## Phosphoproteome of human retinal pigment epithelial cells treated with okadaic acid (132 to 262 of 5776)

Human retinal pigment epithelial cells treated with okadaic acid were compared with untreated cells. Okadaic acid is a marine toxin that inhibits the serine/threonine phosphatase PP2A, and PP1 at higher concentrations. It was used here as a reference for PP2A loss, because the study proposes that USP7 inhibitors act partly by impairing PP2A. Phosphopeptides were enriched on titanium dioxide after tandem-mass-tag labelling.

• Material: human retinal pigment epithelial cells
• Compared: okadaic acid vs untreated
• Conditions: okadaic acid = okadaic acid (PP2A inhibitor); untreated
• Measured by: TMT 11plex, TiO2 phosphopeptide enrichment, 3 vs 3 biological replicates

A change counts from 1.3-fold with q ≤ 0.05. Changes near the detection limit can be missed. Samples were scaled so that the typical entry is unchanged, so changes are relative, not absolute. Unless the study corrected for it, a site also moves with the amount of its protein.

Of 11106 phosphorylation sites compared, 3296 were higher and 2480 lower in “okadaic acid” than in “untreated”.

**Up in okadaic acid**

| gene | residue | accession | description | fold | consistent replicates |
| --- | --- | --- | --- | --- | --- |
| CTNND1 | S11 | O60716 | Catenin delta-1 | 8.1-fold | 3/3 |
| MAP4 | S605 | P27816 | Microtubule-associated protein 4 | 8-fold | 3/3 |
| EIF4B | S230 | P23588 | Eukaryotic translation initiation factor 4B | 7.9-fold | 3/3 |
| SAFB2 | S207 | Q14151 | Scaffold attachment factor B2 | 7.9-fold | 3/3 |
| SQSTM1 | S355 | Q13501 | Sequestosome-1 | 7.9-fold | 3/3 |
| YTHDC1 | T55 | Q96MU7 | YTH domain-containing protein 1 | 7.9-fold | 3/3 |
| CEP170 | S452 | Q5SW79 | Centrosomal protein of 170 kDa | 7.9-fold | 3/3 |
| RGPD5/RGPD8/RANBP2/… | S914 | Q99666 | RANBP2-like and GRIP domain-containing protein 5/6 | 7.7-fold | 3/3 |
| ANKLE2 | S792 | Q86XL3 | Ankyrin repeat and LEM domain-containing protein 2 | 7.7-fold | 3/3 |
| AHNAK2 | S2635 | Q8IVF2 | Protein AHNAK2 | 7.7-fold | 3/3 |
| ZC3H13 | S1364 | Q5T200 | Zinc finger CCCH domain-containing protein 13 | 7.7-fold | 3/3 |
| COBLL1 | S911 and/or S917 | Q53SF7 | Cordon-bleu protein-like 1 | 7.7-fold | 3/3 |
| DCTN4 | S196 | Q9UJW0 | Dynactin subunit 4 | 7.6-fold | 3/3 |
| SPART | S524 | Q8N0X7 | Spartin | 7.6-fold | 3/3 |
| STMN1 | T146 | P16949 | Stathmin | 7.6-fold | 3/3 |
| NUMA1 | S2026 | Q14980 | Nuclear mitotic apparatus protein 1 | 7.6-fold | 3/3 |
| ARHGAP22 | S686 | Q7Z5H3 | Rho GTPase-activating protein 22 | 7.5-fold | 3/3 |
| MYH9 | T1151 | P35579 | Myosin-9 | 7.5-fold | 3/3 |
| AHNAK2 | S589 | Q8IVF2 | Protein AHNAK2 | 7.5-fold | 3/3 |
| DDX3X/DDX3Y | S71 | O00571 | ATP-dependent RNA helicase DDX3X | 7.5-fold | 3/3 |
| PARVA | S28 | Q9NVD7 | Alpha-parvin | 7.4-fold | 3/3 |
| VIM/DES/PRPH | S409 | P08670 | Vimentin | 7.4-fold | 3/3 |
| STK25/STK24/STK26 | T168 | O00506 | Serine/threonine-protein kinase 25 | 7.4-fold | 3/3 |
| MYH9 | S1916 | P35579 | Myosin-9 | 7.4-fold | 3/3 |
| EIF4G1 | T1054 | Q04637 | Eukaryotic translation initiation factor 4 gamma 1 | 7.4-fold | 3/3 |
| PLEC | S4406 | Q15149 | Plectin | 7.4-fold | 3/3 |
| HNRNPA1 | S337 | P09651 | Heterogeneous nuclear ribonucleoprotein A1 | 7.3-fold | 3/3 |
| EIF5B | S435 | O60841 | Eukaryotic translation initiation factor 5B | 7.3-fold | 3/3 |
| ANLN | S268 | Q9NQW6 | Anillin | 7.3-fold | 3/3 |
| MAP1B | S1852 | P46821 | Microtubule-associated protein 1B | 7.2-fold | 3/3 |
| STK4 | S438 | Q13043 | Serine/threonine-protein kinase 4 | 7.2-fold | 3/3 |
| AHNAK2 | S1861 | Q8IVF2 | Protein AHNAK2 | 7.1-fold | 3/3 |
| AHNAK | S793 | Q09666 | Neuroblast differentiation-associated protein AHNAK | 7.1-fold | 3/3 |
| EIF5B | S66 | O60841 | Eukaryotic translation initiation factor 5B | 7.1-fold | 3/3 |
| FLNC | S2236 | Q14315 | Filamin-C | 7.1-fold | 3/3 |
| DTNBP1 | S11 | Q96EV8 | Dysbindin | 7.1-fold | 3/3 |
| CSNK1E | S405 and/or S408 | P49674 | Casein kinase I isoform epsilon | 7-fold | 3/3 |
| MAP1B | T1853 | P46821 | Microtubule-associated protein 1B | 7-fold | 3/3 |
| MTA1 | S558 | Q13330 | Metastasis-associated protein MTA1 | 7-fold | 3/3 |
| ACIN1 | S863 | Q9UKV3 | Apoptotic chromatin condensation inducer in the nucleus | 7-fold | 3/3 |
| CEP170 | S654 | Q5SW79 | Centrosomal protein of 170 kDa | 7-fold | 3/3 |
| DAB2 | S723 | P98082 | Disabled homolog 2 | 7-fold | 3/3 |
| KIF11 | T1029 | P52732 | Kinesin-like protein KIF11 | 7-fold | 3/3 |
| RAI14 | T360 | Q9P0K7 | Ankycorbin | 7-fold | 3/3 |
| TACC1 | S153 | O75410 | Transforming acidic coiled-coil-containing protein 1 | 7-fold | 3/3 |
| MAPRE1 | S155 | Q15691 | Microtubule-associated protein RP/EB family member 1 | 6.9-fold | 3/3 |
| AHNAK | S1068 | Q09666 | Neuroblast differentiation-associated protein AHNAK | 6.9-fold | 3/3 |
| AHNAK2 | S1033 | Q8IVF2 | Protein AHNAK2 | 6.9-fold | 3/3 |
| VIM | S419 | P08670 | Vimentin | 6.9-fold | 3/3 |
| CCT2 | S260 | P78371 | T-complex protein 1 subunit beta | 6.9-fold | 3/3 |
| OCIAD1 | S213 | Q9NX40 | OCIA domain-containing protein 1 | 6.8-fold | 3/3 |
| SF3A3 | T298 and/or S299 | Q12874 | Splicing factor 3A subunit 3 | 6.8-fold | 3/3 |
| AKAP13 | S1363 | Q12802 | A-kinase anchor protein 13 | 6.8-fold | 3/3 |
| MVP | T442 | Q14764 | Major vault protein | 6.8-fold | 3/3 |
| WASH3P/WASH2P/WASH6P/… | S215 | C4AMC7 | Putative WAS protein family homolog 3 | 6.7-fold | 3/3 |
| HNRNPM | S513 | P52272 | Heterogeneous nuclear ribonucleoprotein M | 6.7-fold | 3/3 |
| TCEA1 | S81 | P23193 | Transcription elongation factor A protein 1 | 6.7-fold | 3/3 |
| HSP90AA1 | S726 | P07900 | Heat shock protein HSP 90-alpha | 6.6-fold | 3/3 |
| ABCF2 | S349 | Q9UG63 | ATP-binding cassette sub-family F member 2 | 6.6-fold | 3/3 |
| HNRNPM | S452 | P52272 | Heterogeneous nuclear ribonucleoprotein M | 6.6-fold | 3/3 |
| KRT8 | S475 | P05787 | Keratin, type II cytoskeletal 8 | 6.6-fold | 3/3 |
| ARHGAP18 | S610 | Q8N392 | Rho GTPase-activating protein 18 | 6.5-fold | 3/3 |
| MAP3K4 | S253 | Q9Y6R4 | Mitogen-activated protein kinase kinase kinase 4 | 6.5-fold | 3/3 |
| RARS1 | S21 | P54136 | Arginine--tRNA ligase, cytoplasmic | 6.5-fold | 3/3 |
| CEP170 | S1212 | Q5SW79 | Centrosomal protein of 170 kDa | 6.5-fold | 3/3 |

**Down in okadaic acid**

| gene | residue | accession | name | fold | consistent replicates |
| --- | --- | --- | --- | --- | --- |
| PLEC | S4386 | Q15149 | Plectin | 2.7-fold | 3/3 |
| MAP1A | S1146 | P78559 | Microtubule-associated protein 1A | 2.6-fold | 3/3 |
| CAVIN1 | S365 | Q6NZI2 | Caveolae-associated protein 1 | 2.6-fold | 3/3 |
| GIT1 | S388 | Q9Y2X7 | ARF GTPase-activating protein GIT1 | 2.6-fold | 3/3 |
| HMGA1 | T78 | P17096 | High mobility group protein HMG-I/HMG-Y | 2.6-fold | 3/3 |
| INTS3 | S995 | Q68E01 | Integrator complex subunit 3 | 2.6-fold | 3/3 |
| ARK2N | T149 | Q96B23 | Protein ARK2N | 2.6-fold | 3/3 |
| NSD2 | S56 | O96028 | Histone-lysine N-methyltransferase NSD2 | 2.6-fold | 3/3 |
| SKP1 | T131 | P63208 | S-phase kinase-associated protein 1 | 2.6-fold | 3/3 |
| HIRIP3 | S550 | Q9BW71 | HIRA-interacting protein 3 | 2.6-fold | 3/3 |
| SRSF8 | S118 and/or S120 | Q9BRL6 | Serine/arginine-rich splicing factor 8 | 2.6-fold | 3/3 |
| AKAP12 | S644 | Q02952 | A-kinase anchor protein 12 | 2.6-fold | 3/3 |
| RALBP1 | T27 and/or S34 | Q15311 | RalA-binding protein 1 | 2.6-fold | 3/3 |
| PRCC | S267 | Q92733 | Proline-rich protein PRCC | 2.6-fold | 3/3 |
| PRP4K | S379 and/or S383 | Q13523 | Serine/threonine-protein kinase PRP4 homolog | 2.6-fold | 3/3 |
| CEP170 | S881 | Q5SW79 | Centrosomal protein of 170 kDa | 2.6-fold | 3/3 |
| AHNAK | S5867 | Q09666 | Neuroblast differentiation-associated protein AHNAK | 2.5-fold | 3/3 |
| WWC3 | S1051 | Q9ULE0 | Protein WWC3 | 2.5-fold | 3/3 |
| CDK11B | S113 | P21127 | Cyclin-dependent kinase 11B | 2.5-fold | 3/3 |
| MYO18A | S1998 | Q92614 | Unconventional myosin-XVIIIa | 2.5-fold | 3/3 |
| MECP2 | S216 | P51608 | Methyl-CpG-binding protein 2 | 2.5-fold | 3/3 |
| SAMHD1 | S33 | Q9Y3Z3 | Deoxynucleoside triphosphate triphosphohydrolase SAMHD1 | 2.5-fold | 3/3 |
| ZC3H13 | S204 | Q5T200 | Zinc finger CCCH domain-containing protein 13 | 2.5-fold | 3/3 |
| LUZP1 | S57 | Q86V48 | Leucine zipper protein 1 | 2.5-fold | 3/3 |
| TJP2 | S415 | Q9UDY2 | Tight junction protein 2 | 2.5-fold | 3/3 |
| DNAI2 | Y5 | Q9GZS0 | Dynein axonemal intermediate chain 2 | 2.5-fold | 3/3 |
| GIGYF2 | S650 | Q6Y7W6 | GRB10-interacting GYF protein 2 | 2.5-fold | 3/3 |
| FNBP1 | S296 | Q96RU3 | Formin-binding protein 1 | 2.5-fold | 3/3 |
| PTMA | T107 | P06454 | Prothymosin alpha | 2.5-fold | 3/3 |
| DOCK7 | S896 | Q96N67 | Dedicator of cytokinesis protein 7 | 2.5-fold | 3/3 |
| H1-2 | T146 | P16403 | Histone H1.2 | 2.5-fold | 3/3 |
| NFIB | S265 | O00712 | Nuclear factor 1 B-type | 2.5-fold | 3/3 |
| PLEKHG3 | S488 | A1L390 | Pleckstrin homology domain-containing family G member 3 | 2.4-fold | 3/3 |
| CDK11B | S115 | P21127 | Cyclin-dependent kinase 11B | 2.4-fold | 3/3 |
| AKT1 | S129 | P31749 | RAC-alpha serine/threonine-protein kinase | 2.4-fold | 3/3 |
| KIAA1191 | S183 | Q96A73 | Putative monooxygenase p33MONOX | 2.4-fold | 3/3 |
| GAS2L1 | S352 | Q99501 | GAS2-like protein 1 | 2.4-fold | 3/3 |
| AKAP12 | S645 | Q02952 | A-kinase anchor protein 12 | 2.4-fold | 3/3 |
| DAP | S2 | P51397 | Death-associated protein 1 | 2.4-fold | 3/3 |
| GRAMD1A | S267 | Q96CP6 | Protein Aster-A | 2.4-fold | 3/3 |
| IVNS1ABP | S338 | Q9Y6Y0 | Influenza virus NS1A-binding protein | 2.4-fold | 3/3 |
| HP1BP3 | T461 | Q5SSJ5 | Heterochromatin protein 1-binding protein 3 | 2.4-fold | 3/3 |
| MTMR3 | S633 | Q13615 | Phosphatidylinositol-3,5-bisphosphate 3-phosphatase MTMR3 | 2.4-fold | 3/3 |
| PLEC | S4374 | Q15149 | Plectin | 2.4-fold | 3/3 |
| MAP1B | S1779 | P46821 | Microtubule-associated protein 1B | 2.4-fold | 3/3 |
| CLASP1 | S572 | Q7Z460 | CLIP-associating protein 1 | 2.4-fold | 3/3 |
| NCL | T106 | P19338 | Nucleolin | 2.4-fold | 3/3 |
| MED1 | S1481 and/or S1482 | Q15648 | Mediator of RNA polymerase II transcription subunit 1 | 2.4-fold | 3/3 |
| MAP1B | S995 | P46821 | Microtubule-associated protein 1B | 2.4-fold | 3/3 |
| IRS2 | T520 | Q9Y4H2 | Insulin receptor substrate 2 | 2.4-fold | 3/3 |
| CDC42BPA | S1721 | Q5VT25 | Serine/threonine-protein kinase MRCK alpha | 2.3-fold | 3/3 |
| WWC3 | S1049 | Q9ULE0 | Protein WWC3 | 2.3-fold | 3/3 |
| CNOT2 | S165 | Q9NZN8 | CCR4-NOT transcription complex subunit 2 | 2.3-fold | 3/3 |
| MACF1 | S802 | O94854 | Microtubule-actin cross-linking factor 1, isoforms 6/7 | 2.3-fold | 3/3 |
| GAS2L1 | T220 | Q99501 | GAS2-like protein 1 | 2.3-fold | 3/3 |
| PRP4K | S381 | Q13523 | Serine/threonine-protein kinase PRP4 homolog | 2.3-fold | 3/3 |
| PLEC | S4389 | Q15149 | Plectin | 2.3-fold | 3/3 |
| SAFB | S589 | Q15424 | Scaffold attachment factor B1 | 2.3-fold | 3/3 |
| CAVIN1 | S366 | Q6NZI2 | Caveolae-associated protein 1 | 2.3-fold | 3/3 |
| BZW1 | S411 | Q7L1Q6 | eIF5-mimic protein 2 | 2.3-fold | 3/3 |
| WDR55 | S382 | Q9H6Y2 | WD repeat-containing protein 55 | 2.3-fold | 3/3 |
| RRM2 | S20 | P31350 | Ribonucleoside-diphosphate reductase subunit M2 | 2.3-fold | 3/3 |
| SNRNP27 | S59 and/or S61 | Q8WVK2 | U4/U6.U5 small nuclear ribonucleoprotein 27 kDa protein | 2.3-fold | 3/3 |
| PHLDB2 | S513 | Q86SQ0 | Pleckstrin homology-like domain family B member 2 | 2.3-fold | 3/3 |
| RSL1D1 | S427 | O76021 | Ribosomal L1 domain-containing protein 1 | 2.3-fold | 3/3 |
| ATXN7L3 | S281 | Q14CW9 | Ataxin-7-like protein 3 | 2.3-fold | 3/3 |